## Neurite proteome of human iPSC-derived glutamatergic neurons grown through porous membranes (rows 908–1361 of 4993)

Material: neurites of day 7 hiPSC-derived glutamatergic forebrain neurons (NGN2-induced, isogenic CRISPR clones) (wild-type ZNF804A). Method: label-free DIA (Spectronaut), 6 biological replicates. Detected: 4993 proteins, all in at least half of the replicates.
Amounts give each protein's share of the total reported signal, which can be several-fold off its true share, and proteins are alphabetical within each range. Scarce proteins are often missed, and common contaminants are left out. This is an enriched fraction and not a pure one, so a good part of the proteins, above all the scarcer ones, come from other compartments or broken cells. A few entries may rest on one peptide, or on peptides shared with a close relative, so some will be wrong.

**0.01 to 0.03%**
- AARSD1 [known location: cytoplasm]
- AASDHPPT [known location: cytoplasm and cytosol]
- ABI2 [known location: cytoplasm and nucleus]
- ACACA [known location: cytoplasm and cytosol]
- ACAD10
- ACBD3 [known location: Golgi and mitochondrion]
- ACTL6A [known location: nucleus]
- ADISSP [known location: secreted]
- ADSL
- ADSS2 [known location: cytoplasm and mitochondrion]
- AFAP1 [known location: cytoplasm and cytoskeleton]
- AFDN
- AFG3L2 [known location: mitochondrion]
- AGAP3 [known location: cytoplasm]
- AGK [known location: mitochondrion]
- AIFM1 [known location: mitochondrion and cytoplasm]
- AK2 [known location: mitochondrion]
- AK3 [known location: mitochondrion]
- AKR7A2 [known location: mitochondrion and Golgi]
- ALDH4A1 [known location: mitochondrion]
- ALDH9A1 [known location: cytoplasm and cytosol]
- ANXA7
- AP1G2 [known location: Golgi and cytoplasmic vesicle membrane]
- AP1M1 [known location: Golgi and cytoplasmic vesicle]
- AP2S1 [known location: cell membrane and membrane]
- AP3B2 [known location: cytoplasmic vesicle and clathrin-coated vesicle membrane]
- AP3D1 [known location: cytoplasm and Golgi]
- AP3M1 [known location: Golgi and cytoplasmic vesicle membrane]
- APLP1 [known location: cell membrane and cytoplasm]
- ARHGAP1 [known location: cytoplasm]
- ARL3 [known location: Golgi and cytoplasm]
- ARL8B [known location: late endosome membrane and lysosome]
- ARRB2 [known location: cytoplasm and nucleus]
- ASAH1 [known location: lysosome and secreted]
- ASCC2 [known location: nucleus]
- ATAD3A [known location: mitochondrion]
- ATP1B3 [known location: apical cell membrane and basolateral cell membrane]
- ATP2B3 [known location: cell membrane and presynaptic cell membrane]
- ATP5ME [known location: mitochondrion]
- ATP5MG [known location: mitochondrion]
- ATP6AP1 [known location: endoplasmic reticulum and cytoplasmic vesicle]
- ATP6V0C [known location: cytoplasmic vesicle and clathrin-coated vesicle membrane]
- ATP8A1 [known location: cytoplasmic vesicle and secretory vesicle]
- ATRIP [known location: nucleus]
- ATXN2L [known location: membrane and cytoplasm]
- BAG6 [known location: cytoplasm and cytosol]
- BAIAP2 [known location: cytoplasm and membrane]
- BAX [known location: mitochondrion and cytoplasm]
- BCLAF1 [known location: cytoplasm and nucleus]
- BCR [known location: postsynaptic density and cell projection]
- BDNF [known location: secreted]
- BIN1 [known location: nucleus and cytoplasm]
- BPNT1
- BSCL2
- BTF3L4
- BUB3 [known location: nucleus and chromosome]
- CAB39 [known location: cytoplasm]
- CACYBP [known location: nucleus and cytoplasm]
- CAD [known location: cytoplasm and nucleus]
- CADM3 [known location: cell membrane and cell junction]
- CALD1 [known location: cytoplasm and cytoskeleton]
- CALM1/CALM2/CALM3 [known location: cytoplasm and cytoskeleton]
- CAPN1 [known location: cytoplasm and cell membrane]
- CAPNS1 [known location: cytoplasm and cell membrane]
- CARHSP1 [known location: cytoplasm and p-body]
- CASK
- CBX3 [known location: nucleus]
- CCAR1 [known location: cytoplasm and perinuclear region]
- CCDC88A [known location: cell membrane and cytoplasm]
- CD200 [known location: cell membrane]
- CDC40 [known location: nucleus]
- CDC42 [known location: cell membrane and cytoplasm]
- CDC42BPB [known location: cytoplasm and cell membrane]
- CDC42EP4 [known location: endomembrane system and cytoplasm]
- CDV3 [known location: cytoplasm]
- CELF1 [known location: nucleus and cytoplasm]
- CHORDC1
- CKMT1A [known location: mitochondrion]
- CLASP2
- CLNS1A [known location: cytoplasm and cytosol]
- CMAS [known location: nucleus]
- CNRIP1
- CNTFR [known location: cell membrane]
- CNTNAP2 [known location: membrane and cell projection]
- COPA [known location: cytoplasm and Golgi]
- COPE [known location: cytoplasm and Golgi]
- COPG1 [known location: cytoplasm and Golgi]
- COPG2 [known location: cytoplasm and cytosol]
- COPS2 [known location: cytoplasm and nucleus]
- COPS4 [known location: cytoplasm and nucleus]
- COPS6 [known location: nucleus and cytoplasm]
- COPS7B [known location: cytoplasm and nucleus]
- COX18 [known location: mitochondrion]
- COX7A2
- CPLX2 [known location: cytoplasm and cytosol]
- CPSF7 [known location: nucleus and cytoplasm]
- CPVL
- CRACD [known location: cytoplasm and cytosol]
- CRK [known location: cytoplasm and cell membrane]
- CRKL
- CRTC1 [known location: cytoplasm and nucleus]
- CSK [known location: cytoplasm and cell membrane]
- CTBP1 [known location: cytoplasm and nucleus]
- CTNNA2 [known location: cell membrane and cytoplasm]
- CUL2 [known location: nucleus]
- CUL3 [known location: nucleus and Golgi]
- CUL5 [known location: nucleus]
- CUTA
- CYCS [known location: mitochondrion]
- CYFIP2 [known location: cytoplasm and nucleus]
- DAXX [known location: cytoplasm and nucleus]
- DBNL [known location: cytoplasm and cytoskeleton]
- DECR1 [known location: mitochondrion]
- DLG1
- DNAJA1 [known location: membrane and cytoplasm]
- DNAJB11 [known location: endoplasmic reticulum]
- DOCK7 [known location: cell projection and axon]
- DYNLL2 [known location: cytoplasm and cytoskeleton]
- EBF3 [known location: nucleus]
- ECHS1 [known location: mitochondrion]
- EDC4 [known location: cytoplasm and p-body]
- EDF1 [known location: cytoplasm and nucleus]
- EFCAB5
- EIF1AY/EIF1AX [known location: cytoplasm]
- EIF2S2 [known location: cytoplasm and cytosol]
- EIF3C [known location: cytoplasm]
- EIF3D [known location: cytoplasm]
- EIF3E [known location: cytoplasm and nucleus]
- EIF3G [known location: cytoplasm and nucleus]
- EIF3K [known location: nucleus and cytoplasm]
- EIF5B [known location: cytoplasm]
- ELOB [known location: nucleus]
- EMC1
- EML4 [known location: cytoplasm and cytoskeleton]
- ENAH [known location: cytoplasm and cytoskeleton]
- EPB41L2 [known location: cytoplasm and cytoskeleton]
- EPHB2 [known location: cell membrane and cell projection]
- EPHX1 [known location: microsome membrane and endoplasmic reticulum]
- EPS15L1 [known location: cell membrane and nucleus]
- ERC1
- ERLIN2 [known location: endoplasmic reticulum]
- EXOC4 [known location: midbody and midbody ring]
- FAM98B [known location: nucleus and cytoplasm]
- FARSA [known location: cytoplasm]
- FERMT2 [known location: cytoplasm and cell cortex]
- FGD4 [known location: cytoplasm and cytoskeleton]
- FHL1
- FKBP3 [known location: nucleus]
- FLOT2 [known location: cell membrane and membrane]
- FNBP1L [known location: cytoplasm and cytoskeleton]
- FSD1 [known location: cytoplasm and cytoskeleton]
- FTH1 [known location: cytoplasm and lysosome]
- FXYD7 [known location: cell membrane]
- FYN [known location: cytoplasm and nucleus]
- G3BP1 [known location: cytoplasm and cytosol]
- G3BP2 [known location: cytoplasm and stress granule]
- GABARAPL2 [known location: cytoplasmic vesicle and autophagosome]
- GATM [known location: mitochondrion and cytoplasm]
- GCA [known location: cytoplasm and cytoplasmic granule membrane]
- GGCT
- GGH [known location: secreted and extracellular space]
- GLG1 [known location: Golgi and cytoplasm]
- GLS [known location: mitochondrion and cytoplasm]
- GMPPA [known location: cytoplasm]
- GMPPB [known location: cytoplasm]
- GNA13 [known location: cell membrane and melanosome]
- GPD2 [known location: mitochondrion]
- GPHN [known location: postsynaptic cell membrane and cell membrane]
- GRHPR
- GSR [known location: mitochondrion and cytoplasm]
- GSS
- GSTA4 [known location: cytoplasm]
- GTF2I [known location: cytoplasm and nucleus]
- H1-5 [known location: nucleus and chromosome]
- HADH [known location: mitochondrion]
- HCFC1
- HDAC6 [known location: cytoplasm and cytoskeleton]
- HGS [known location: cytoplasm and early endosome membrane]
- HNRNPAB
- HNRNPUL1 [known location: nucleus]
- HPRT1 [known location: cytoplasm]
- HRAS [known location: cell membrane and Golgi]
- HSD17B12 [known location: endoplasmic reticulum]
- HSD17B4 [known location: peroxisome]
- HTATSF1 [known location: nucleus and chromosome]
- IST1 [known location: cytoplasmic vesicle and cytoplasm]
- ITSN1 [known location: endomembrane system and synapse]
- KALRN [known location: cytoplasm and cytoskeleton]
- KARS1 [known location: cytoplasm and cytosol]
- KCTD12 [known location: presynaptic cell membrane and postsynaptic cell membrane]
- KIF21A [known location: cytoplasm and cytoskeleton]
- KIF2A
- KLC2 [known location: cytoplasm and cytoskeleton]
- KPNA2 [known location: cytoplasm and nucleus]
- KPNA4 [known location: cytoplasm and nucleus]
- KRT18 [known location: nucleus and cytoplasm]
- LAP3 [known location: cytoplasm]
- LCMT1
- LDB1 [known location: nucleus]
- LETM1 [known location: mitochondrion]
- LIMA1 [known location: cytoplasm and cell junction]
- LMAN1 [known location: endoplasmic reticulum and Golgi]
- LRP1 [known location: cell membrane and membrane]
- LSM12 [known location: cytoplasm]
- LTA4H [known location: cytoplasm]
- LYPLA2 [known location: cytoplasm]
- MAGED2
- MAGOH/MAGOHB [known location: nucleus and cytoplasm]
- MAP1LC3A [known location: cytoplasmic vesicle and autophagosome membrane]
- MAP2K1 [known location: cytoplasm and cytoskeleton]
- MAP2K6 [known location: nucleus and cytoplasm]
- MAP6 [known location: cytoplasm and cytoskeleton]
- MAP7D1 [known location: cytoplasm and cytoskeleton]
- MAPK12 [known location: cytoplasm and nucleus]
- MAPK3 [known location: cytoplasm and nucleus]
- MAPK8 [known location: cytoplasm and nucleus]
- MARS1 [known location: cytoplasm and cytosol]
- MCTS1 [known location: cytoplasm]
- MDGA1 [known location: cell membrane]
- MPP2 [known location: cytoplasm and cytoskeleton]
- MPRIP
- MSI1 [known location: cytoplasm and nucleus]
- MTPN [known location: cytoplasm and nucleus]
- MYDGF [known location: secreted and endoplasmic reticulum]
- MYO5A
- MYO6
- NAA15 [known location: cytoplasm and nucleus]
- NAE1 [known location: cell membrane]
- NAMPT [known location: nucleus and cytoplasm]
- NAPB [known location: membrane]
- NAPG [known location: membrane and Golgi]
- NAV1 [known location: cytoplasm and cytoskeleton]
- NAXE [known location: mitochondrion and secreted]
- NCBP1 [known location: nucleus and cytoplasm]
- NCKAP1 [known location: cell membrane and cell projection]
- NDUFA6 [known location: mitochondrion]
- NDUFB10 [known location: mitochondrion]
- NDUFB11 [known location: mitochondrion]
- NDUFS3 [known location: mitochondrion]
- NDUFV1 [known location: mitochondrion]
- NECAB2 [known location: cytoplasm and cell projection]
- NEO1 [known location: cell membrane]
- NHERF1 [known location: cytoplasm and apical cell membrane]
- NOC4L [known location: nucleus and nucleolus]
- NOMO3/NOMO2 [known location: endoplasmic reticulum]
- NOVA2 [known location: nucleus]
- NPLOC4 [known location: cytoplasm and cytosol]
- NRCAM [known location: cell membrane and cell projection]
- NRDC [known location: mitochondrion and cell projection]
- NSDHL [known location: endoplasmic reticulum and lipid droplet]
- NT5C2 [known location: cytoplasm and cytosol]
- NUDT11 [known location: cytoplasm]
- NUDT21 [known location: nucleus and cytoplasm]
- NUDT3 [known location: cytoplasm and nucleus]
- NUDT5 [known location: nucleus]
- NUMBL [known location: cytoplasm]
- NUP93 [known location: nucleus and nuclear pore complex]
- OCIAD1 [known location: endosome]
- OGDH [known location: mitochondrion and nucleus]
- OGT [known location: nucleus and cytoplasm]
- OPA1 [known location: mitochondrion]
- OSBP [known location: cytoplasm and cytosol]
- OSTF1 [known location: cytoplasm]
- PAIP1 [known location: cytoplasm]
- PAPSS1
- PBDC1
- PCBP2 [known location: nucleus and cytoplasm]
- PCK2 [known location: mitochondrion]
- PDS5A [known location: nucleus]
- PEPD
- PFDN5 [known location: nucleus and cytoplasm]
- PFKP [known location: cytoplasm]
- PGAM2
- PGAM5 [known location: mitochondrion]
- PGP
- PHF5A [known location: nucleus]
- PICALM [known location: cell membrane and membrane]
- PIN1 [known location: nucleus and cytoplasm]
- PLAA [known location: nucleus and cytoplasm]
- PLXNA1 [known location: cell membrane]
- PMM2 [known location: cytoplasm]
- PNP [known location: cytoplasm]
- POR [known location: endoplasmic reticulum]
- PPAT
- PPID [known location: cytoplasm and nucleus]
- PPIL1 [known location: nucleus]
- PPIL3
- PPM1B [known location: cytoplasm and cytosol]
- PPM1E [known location: nucleus and cytoplasm]
- PPM1G [known location: cytoplasm and membrane]
- PPME1
- PPP1CB [known location: cytoplasm and nucleus]
- PPP1R21 [known location: early endosome]
- PPP1R9B [known location: cytoplasm and cytoskeleton]
- PPP2R5E [known location: cytoplasm]
- PPP3CA [known location: cytoplasm and cell membrane]
- PPP5C [known location: nucleus and cytoplasm]
- PRAF2 [known location: endosome membrane]
- PRDX4 [known location: cytoplasm and endoplasmic reticulum]
- PRKRA [known location: cytoplasm and perinuclear region]
- PROS1
- PRPF8 [known location: nucleus]
- PRXL2A [known location: cytoplasm and secreted]
- PSIP1 [known location: nucleus]
- PSMD4
- PSMD7
- PSME1
- PSME3 [known location: nucleus and cytoplasm]
- PSPH [known location: cytoplasm and cytosol]
- PTBP1 [known location: nucleus]
- PTGES3 [known location: cytoplasm]
- PTK2 [known location: cell junction and focal adhesion]
- PYGM
- QARS1 [known location: cytoplasm and cytosol]
- QPRT
- RAB14 [known location: recycling endosome and early endosome membrane]
- RAB3C [known location: cell membrane]
- RABL6 [known location: cytoplasm and nucleus]
- RAD23A [known location: nucleus]
- RALA [known location: cell membrane and cleavage furrow]
- RANGAP1 [known location: cytoplasm and nucleus]
- RAP2A [known location: midbody and cell projection]
- RB1CC1 [known location: nucleus and cytoplasm]
- RBM39 [known location: nucleus]
- RBM8A [known location: nucleus and cytoplasm]
- RCC2 [known location: nucleus and nucleolus]
- RDH11 [known location: endoplasmic reticulum]
- RECQL [known location: nucleus]
- RO60 [known location: cytoplasm]
- ROBO1 [known location: cell membrane and cell projection]
- RPL10
- RPL18 [known location: cytoplasm and cytosol]
- RPL35 [known location: cytoplasm]
- RPL36 [known location: cytoplasm and cytosol]
- RPL5 [known location: cytoplasm and nucleus]
- RPL6 [known location: cytoplasm and cytosol]
- RPLP2
- RPS10 [known location: cytoplasm and nucleus]
- RPS15A [known location: cytoplasm and nucleus]
- RPS18 [known location: cytoplasm]
- RPS20 [known location: cytoplasm]
- RPS23 [known location: cytoplasm and cytosol]
- RPS24 [known location: cytoplasm and nucleus]
- RRAS2 [known location: cell membrane and Golgi]
- RTCA [known location: nucleus and nucleoplasm]
- RUNDC3A
- SAR1A [known location: endoplasmic reticulum and Golgi]
- SBDS [known location: cytoplasm and nucleus]
- SBF2 [known location: cytoplasm and perinuclear region]
- SDK1 [known location: cell membrane and synapse]
- SEC11A [known location: endoplasmic reticulum]
- SEC23A [known location: cytoplasmic vesicle and copii-coated vesicle membrane]
- SEC62 [known location: endoplasmic reticulum]
- SEPHS1 [known location: cell membrane and nucleus]
- SESTD1
- SF3A1 [known location: nucleus]
- SF3A3 [known location: nucleus]
- SF3B1 [known location: nucleus]
- SGTB
- SH3BGRL [known location: cytoplasm and cytosol]
- SH3BGRL3 [known location: cytoplasm and cytosol]
- SH3GL1 [known location: cytoplasm and early endosome membrane]
- SH3GLB2 [known location: cytoplasm]
- SKP1
- SLAIN2 [known location: cytoplasm and cytoskeleton]
- SLC25A11 [known location: mitochondrion]
- SLK [known location: cytoplasm]
- SNCB [known location: cytoplasm]
- SNRNP200 [known location: nucleus]
- SNRNP70 [known location: nucleus and nucleoplasm]
- SNRPA1 [known location: nucleus]
- SNRPD1 [known location: cytoplasm and cytosol]
- SNU13
- SNX1 [known location: endosome membrane and Golgi]
- SNX2 [known location: early endosome membrane and cell projection]
- SNX3 [known location: early endosome and cytoplasmic vesicle]
- SNX6 [known location: early endosome and early endosome membrane]
- SPAG17 [known location: cytoplasm and cytoskeleton]
- SPTBN2 [known location: cytoplasm and cytoskeleton]
- SRP14 [known location: cytoplasm]
- SRRM2 [known location: nucleus]
- SRRT [known location: nucleus and nucleoplasm]
- SRSF10 [known location: nucleus and cytoplasm]
- SRSF5 [known location: nucleus]
- SSR1 [known location: endoplasmic reticulum]
- SSRP1 [known location: nucleus and nucleolus]
- STK24 [known location: cytoplasm and nucleus]
- STOML2 [known location: cell membrane and mitochondrion]
- STRIP1 [known location: cytoplasm]
- STRN3 [known location: cytoplasm and membrane]
- STRN4 [known location: cytoplasm]
- STS [known location: cytoplasmic vesicle and secretory vesicle]
- STX12 [known location: endosome membrane and Golgi]
- SUPT16H [known location: nucleus and chromosome]
- SURF4 [known location: endoplasmic reticulum and Golgi]
- SYN1 [known location: synapse and Golgi]
- SYT11 [known location: cytoplasmic vesicle membrane and perikaryon]
- TAGLN2
- TBC1D24 [known location: cell membrane and cytoplasm]
- TBCB [known location: cytoplasm and cytoskeleton]
- TBCC [known location: cytoplasm]
- TBCD [known location: cell junction and tight junction]
- TCAF1 [known location: cell membrane]
- TCERG1 [known location: nucleus]
- TES [known location: cytoplasm and cell junction]
- TFRC [known location: cell membrane and melanosome]
- THRAP3 [known location: nucleus and nucleoplasm]
- TIPRL [known location: cytoplasm]
- TLN2 [known location: cytoplasm and cell junction]
- TMEM33 [known location: endoplasmic reticulum and melanosome]
- TMEM97 [known location: rough endoplasmic reticulum membrane and nucleus]
- TMPO [known location: nucleus and cytoplasm]
- TNPO1 [known location: cytoplasm and nucleus]
- TOMM70 [known location: mitochondrion]
- TP53BP1 [known location: nucleus and chromosome]
- TP53I3
- TPM4 [known location: cytoplasm and cytoskeleton]
- TRIM3 [known location: cytoplasm and early endosome]
- TTC1
- TWF2 [known location: cytoplasm and cytoskeleton]
- TXNDC5 [known location: endoplasmic reticulum]
- TXNRD1 [known location: cytoplasm and nucleus]
- UBA3
- UBA52
- UBAP2L [known location: nucleus and chromosome]
- UBE2D3/UBE2D2 [known location: cell membrane and endosome membrane]
- UBE2I [known location: nucleus and cytoplasm]
- UBE2M
- UBE3A [known location: cytoplasm and nucleus]
- UBFD1
- UBLCP1 [known location: nucleus]
- UBXN1 [known location: cytoplasm]
- UGDH
- UPF1 [known location: cytoplasm and p-body]
- USO1 [known location: cytoplasm and cytosol]
- USP10 [known location: cytoplasm and nucleus]
- USP48 [known location: cytoplasm and nucleus]
- USP9X [known location: cytoplasm and cytosol]
- VBP1 [known location: cytoplasm and nucleus]
- VDAC3 [known location: mitochondrion and membrane]
- VPS26B [known location: cytoplasm and membrane]
- VPS36 [known location: cytoplasm and endosome]
- VPS4A [known location: late endosome membrane and midbody]
- WASF1 [known location: cytoplasm and cytoskeleton]
- WDR47 [known location: cytoplasm and cytoskeleton]
- WDR77 [known location: nucleus and cytoplasm]
- XPO1 [known location: cytoplasm and nucleus]
- YKT6 [known location: cytoplasm and cytosol]
- YLPM1 [known location: nucleus]
- ZMIZ2 [known location: nucleus]
- ZMPSTE24 [known location: endoplasmic reticulum and nucleus]
- ZNF207 [known location: nucleus and chromosome]
- ZNF428
- ZSCAN21